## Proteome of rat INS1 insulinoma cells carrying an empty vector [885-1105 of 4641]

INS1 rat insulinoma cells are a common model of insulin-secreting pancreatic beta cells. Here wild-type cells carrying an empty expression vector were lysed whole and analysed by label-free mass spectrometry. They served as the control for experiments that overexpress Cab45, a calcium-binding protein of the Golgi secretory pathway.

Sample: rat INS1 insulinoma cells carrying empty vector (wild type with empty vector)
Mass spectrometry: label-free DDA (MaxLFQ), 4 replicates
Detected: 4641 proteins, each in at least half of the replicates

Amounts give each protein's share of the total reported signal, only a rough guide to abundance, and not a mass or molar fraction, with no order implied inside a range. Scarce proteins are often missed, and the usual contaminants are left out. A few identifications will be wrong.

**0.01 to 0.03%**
Gene	Name
A0A140TAA1	
A1cf	APOBEC1 complementation factor
Abracl	
Acaa2	3-ketoacyl-CoA thiolase, mitochondrial
Acox1	Peroxisomal acyl-coenzyme A oxidase 1
Acsl1	Long-chain-fatty-acid--CoA ligase 1
Actr1b	Beta-centractin
Ahcyl2	Adenosylhomocysteinase
Aifm1	Apoptosis-inducing factor 1, mitochondrial
Aimp2	Aminoacyl tRNA synthase complex-interacting multifunctional protein 2
Anxa7	Annexin
Ap2m1	AP-2 complex subunit mu
Apex1	DNA repair nuclease/redox regulator APEX1
Arl3	ADP-ribosylation factor-like protein 3
Arpc1b	Actin-related protein 2/3 complex subunit 1B
Arpc4	
Atp13a1	Endoplasmic reticulum transmembrane helix translocase
Atp5if1	ATPase inhibitor, mitochondrial
Atp5mf	ATP synthase F(0) complex subunit f, mitochondrial
Atp6v1g1	V-type proton ATPase subunit G
Atp6v1h	V-type proton ATPase subunit H
Bola2	BolA-like protein 2
Btf3l4	Transcription factor BTF3
Calu	Calumenin
Cast	Calpastatin
Cd2ap	CD2-associated protein
Cd81	CD81 antigen
Cdc37	Hsp90 co-chaperone Cdc37
Chordc1	Cysteine and histidine-rich domain-containing protein 1
Ckap5	Cytoskeleton-associated protein 5
Clic4	Chloride intracellular channel protein 4
Clip2	CAP-Gly domain-containing linker protein 2
Cnot1	CCR4-NOT transcription complex, subunit 1
Cnpy2	Canopy FGF signaling regulator 2
Cntfr	Ciliary neurotrophic factor receptor subunit alpha
Cops2	COP9 signalosome complex subunit 2
Cops4	COP9 signalosome complex subunit 4
Cpne3	Copine 3
Cpsf6	Cleavage and polyadenylation specificity factor subunit 6
Csrp2	Cysteine and glycine-rich protein 2
Ctnnd1	Catenin delta 1
Ctps1	CTP synthase
Ctsa	
Cycs	Cytochrome c, somatic
Ddost	Dolichyl-diphosphooligosaccharide--protein glycosyltransferase 48 kDa subunit
Ddx19a	RNA helicase
Ddx42	ATP-dependent RNA helicase DDX42
Ddx6	Probable ATP-dependent RNA helicase DDX6
Dkc1	H/ACA ribonucleoprotein complex subunit DKC1
Dld	Dihydrolipoyl dehydrogenase, mitochondrial
Dnaja3	DnaJ homolog subfamily A member 3, mitochondrial
Dnajb11	DnaJ homolog subfamily B member 11
Dnpep	Aspartyl aminopeptidase
Drg2	Developmentally regulated GTP binding protein 2
Dync1i2	Cytoplasmic dynein 1 intermediate chain 2
Dync1li1	Cytoplasmic dynein 1 light intermediate chain 1
Dynll1	Dynein light chain 1, cytoplasmic
Ece1	Endothelin-converting enzyme 1
Ecpas	Ecm29 proteasome adaptor and scaffold
Edc4	Enhancer of mRNA-decapping protein 4
Eea1	Early endosome antigen 1
Eef1e1	
Eif3e	Eukaryotic translation initiation factor 3 subunit E
Eif3h	Eukaryotic translation initiation factor 3 subunit H
Eif3m	Eukaryotic translation initiation factor 3 subunit M
Eif4a2	Eukaryotic initiation factor 4A-II
Eif4g2	
Eif5	Eukaryotic translation initiation factor 5
Enpp5	Ectonucleotide pyrophosphatase/phosphodiesterase family member 5
Erlin2	Erlin-2
Ero1a	ERO1-like protein alpha
Esyt1	Extended synaptotagmin-1
Etf1	Eukaryotic peptide chain release factor subunit 1
Etfb	Electron transfer flavoprotein subunit beta
Fam234a	Protein FAM234A
Farsa	Phenylalanine--tRNA ligase alpha subunit
Fkbp5	
Flnb	Filamin B
Fxyd6	FXYD domain-containing ion transport regulator 6
G6pdx	Glucose-6-phosphate 1-dehydrogenase
Gbf1	Golgi brefeldin A resistant guanine nucleotide exchange factor 1
Gnaq	Guanine nucleotide-binding protein G(q) subunit alpha
Gns	N-acetylglucosamine-6-sulfatase
Gpc4	Glypican 4
Gprin3	
Grn	Granulin precursor
Grpel1	GrpE protein homolog 1, mitochondrial
Gtpbp1	GTP-binding protein 1
Hcfc1	Host cell factor 1
Hexb	Beta-hexosaminidase subunit beta
Hid1	HID1 domain containing
Hnrnpll	Heterogeneous nuclear ribonucleoprotein L-like
Hnrnpul1	Heterogeneous nuclear ribonucleoprotein U-like 1
Hp1bp3	Heterochromatin protein 1-binding protein 3
Hspa12a	Heat shock 70 kDa protein 12A
Iah1	Isoamyl acetate-hydrolyzing esterase 1 homolog
Iars2	Isoleucine--tRNA ligase, mitochondrial
Idh3B	Isocitrate dehydrogenase [NAD] subunit beta, mitochondrial
Impa1	Inositol monophosphatase 1
Ipo4	Importin 4
Itgb1	Integrin beta-1
Ivd	Isovaleryl-CoA dehydrogenase, mitochondrial
Jpt2	Jupiter microtubule associated homolog 2
Kpna2	Importin subunit alpha
Lap3	Cytosol aminopeptidase
Lasp1	LIM and SH3 domain protein 1
Lgals3bp	Galectin-3-binding protein
LOC685596	Cytochrome b-c1 complex subunit 7
Map4	Microtubule-associated protein
Mapk3	Mitogen-activated protein kinase 3
Marcks	Myristoylated alanine-rich C-kinase substrate
Mlec	Malectin
Mri1	Methylthioribose-1-phosphate isomerase
Mta2	Metastasis-associated gene family, member 2
Mthfd2	methenyltetrahydrofolate cyclohydrolase
Mtrex	Exosome RNA helicase MTR4
Mvd	Diphosphomevalonate decarboxylase
Myg1	MYG1 exonuclease
Myh14	Myosin heavy chain 14
Myo1c	Unconventional myosin-Ic
Nampt	Nicotinamide phosphoribosyltransferase
Ncam1	Neural cell adhesion molecule 1
Ncbp1	Nuclear cap-binding protein subunit 1
Ndufa10	NADH dehydrogenase [ubiquinone] 1 alpha subcomplex subunit 10, mitochondrial
Ndufa8	NADH dehydrogenase [ubiquinone] 1 alpha subcomplex subunit 8
Ndufv3	NADH:ubiquinone oxidoreductase subunit V3
Nedd8	Ubiquitin-like protein NEDD8
Nfs1	Cysteine desulfurase
Nit2	Omega-amidase NIT2
Nomo1	Nodal modulator 1
Nrdc	Nardilysin
Nudt21	Cleavage and polyadenylation specificity factor subunit 5
Nudt5	ADP-sugar pyrophosphatase
Nup155	Nuclear pore complex protein Nup155
Ogdh	2-oxoglutarate dehydrogenase complex component E1
Opa1	Dynamin-like GTPase OPA1, mitochondrial
Osbp	Oxysterol-binding protein
Pafah1b1	Platelet-activating factor acetylhydrolase IB subunit alpha
Pcmt1	Protein-L-isoaspartate(D-aspartate) O-methyltransferase
Pcp4	Calmodulin regulator protein PCP4
Pcsk1	Neuroendocrine convertase 1
Pcsk1n	ProSAAS
Pdcd5	Programmed cell death protein 5
Pdhb	Pyruvate dehydrogenase E1 component subunit beta, mitochondrial
Pip4k2c	Phosphatidylinositol 5-phosphate 4-kinase type-2 gamma
Pitpnb	Phosphatidylinositol transfer protein beta isoform
Plod3	Multifunctional procollagen lysine hydroxylase and glycosyltransferase LH3
Plxnb2	Plexin B2
Ppp2r2a	Serine/threonine-protein phosphatase 2A 55 kDa regulatory subunit B alpha isoform
Ppp6r3	Protein phosphatase 6, regulatory subunit 3
Prdx3	Thioredoxin-dependent peroxide reductase, mitochondrial
Prex1	Phosphatidylinositol-3,4,5-trisphosphate-dependent Rac exchange factor 1
Prkar1b	cAMP-dependent protein kinase type I-beta regulatory subunit
Prkar2a	cAMP-dependent protein kinase type II-alpha regulatory subunit
Psma4	Proteasome subunit alpha type-4
Psmb3	Proteasome subunit beta type-3
Psmb5	Proteasome subunit beta type-5
Psmd14	
Ptms	Parathymosin
Ptpn11	Tyrosine-protein phosphatase non-receptor type 11
Puf60	Poly(U)-binding-splicing factor PUF60
Pura	
Qdpr	Dihydropteridine reductase
Rab18	Ras-related protein Rab-18
Rab3b	Ras-related protein Rab-3B
Rcc1	Regulator of chromosome condensation 1
Rcc2	Protein RCC2
Rida	2-iminobutanoate/2-iminopropanoate deaminase
Rpl29	Large ribosomal subunit protein eL29
Rps29	Small ribosomal subunit protein uS14
Rsl1d1	Ribosomal L1 domain-containing protein 1
Rtca	RNA 3'-terminal phosphate cyclase
Rwdd1	RWD domain-containing protein 1
Sart3	Spliceosome associated factor 3, U4/U6 recycling protein
Scg5	Neuroendocrine protein 7B2
Sdhb	Succinate dehydrogenase [ubiquinone] iron-sulfur subunit, mitochondrial
Sf1	Splicing factor 1
Sf3b4	Splicing factor 3B subunit 4
Sgta	Small glutamine-rich tetratricopeptide repeat-containing protein alpha
Sh3glb1	Endophilin-B1
Shtn1	Shootin-1
Slc25a1	Tricarboxylate transport protein, mitochondrial
Slc25a11	Mitochondrial 2-oxoglutarate/malate carrier protein
Slc25a12	Electrogenic aspartate/glutamate antiporter SLC25A12, mitochondrial
Smc2	Structural maintenance of chromosomes protein
Smu1	WD40 repeat-containing protein SMU1
Snrpa	U1 small nuclear ribonucleoprotein A
Snrpb/Snrpn	Small nuclear ribonucleoprotein-associated protein B
Snrpe	Small nuclear ribonucleoprotein E
Srp68	Signal recognition particle subunit SRP68
Srsf4	Serine and arginine rich splicing factor 4
Srsf5	Serine/arginine-rich splicing factor 5
Ssr4	Translocon-associated protein subunit delta
Stat1	Signal transducer and activator of transcription
Stau2	Double-stranded RNA-binding protein Staufen homolog 2
Stt3a	Dolichyl-diphosphooligosaccharide--protein glycosyltransferase subunit STT3A
Supt16h	FACT complex subunit
Syp	Synaptophysin
Tecr	Very-long-chain enoyl-CoA reductase
Thrap3	Thyroid hormone receptor-associated protein 3
Timm44	Mitochondrial import inner membrane translocase subunit TIM44
Tjp2	Tight junction protein 2
Tmed9	Transmembrane emp24 domain-containing protein 9
Tmsb15b2	Thymosin beta
Tnks1bp1	Tankyrase 1 binding protein 1
Tra2b	Transformer-2 protein homolog beta
Ttll12	Tubulin tyrosine ligase like 12
Tuba1c	Tubulin alpha-1C chain
Tuba4a	Tubulin alpha-4A chain
U2af1	U2 small nuclear RNA auxiliary factor 1
Ube2k	Ubiquitin-conjugating enzyme E2K
Ube2o	Ubiquitin-conjugating enzyme E2O
Ube2z	Ubiquitin-conjugating enzyme E2 Z
Usp15	Ubiquitin carboxyl-terminal hydrolase 15
Usp9x	Ubiquitin carboxyl-terminal hydrolase
Vamp8	Vesicle-associated membrane protein 8
Vps29	Vacuolar protein sorting-associated protein 29
Vwa5b2	von Willebrand factor A domain containing 5B2
Xrn1	5'-3' exoribonuclease 1
Zc3hav1	Zinc finger CCCH-type antiviral protein 1
Zng1	Zinc-regulated GTPase metalloprotein activator 1